# PC 18:3_22:6

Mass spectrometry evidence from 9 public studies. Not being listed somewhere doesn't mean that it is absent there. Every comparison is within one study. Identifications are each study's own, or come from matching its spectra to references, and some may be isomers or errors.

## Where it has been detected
liver (Mus musculus) [3 studies]
skeletal muscle (Danio rerio) [1 study]
superior frontal grey matter (Homo sapiens) [1 study]
superior frontal white matter (Homo sapiens) [1 study]
superior parietal grey matter (Homo sapiens) [1 study]
superior parietal white matter (Homo sapiens) [1 study]
skeletal muscle (Mus musculus) [1 study]
blood serum (Mus musculus) [1 study]
heart (Mus musculus) [1 study]
brain (Mus musculus) [1 study]

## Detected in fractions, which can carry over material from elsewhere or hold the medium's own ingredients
skeletal muscle, mitochondria (Mus musculus) [1 study]

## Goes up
deoxycholic acid in drinking water vs plain water, both on chow diet — serum of adult male C57BL/6 mice — 1.7× (n=11)
LPS (5 h) vs vehicle — liver of pregnant mice at gestational day 17 — 1.8× (n=7)